# Pseudomonas aeruginosa DUF4124 domain-containing protein (PA14_67650)

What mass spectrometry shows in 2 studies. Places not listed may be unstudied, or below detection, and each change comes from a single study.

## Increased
* Pseudomonas aeruginosa UCBPP-PA14 cells in MOPS minimal medium; nutrient-replete growth vs 48 h nitrogen starvation: 12x (n=4)
* Pseudomonas aeruginosa PA14 liquid cultures; 6 h vs 1 h of growth: 1.6x (n=4)

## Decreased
* Pseudomonas aeruginosa PA14 liquid cultures; 10 h vs 1 h of growth: 2.1x (n=4)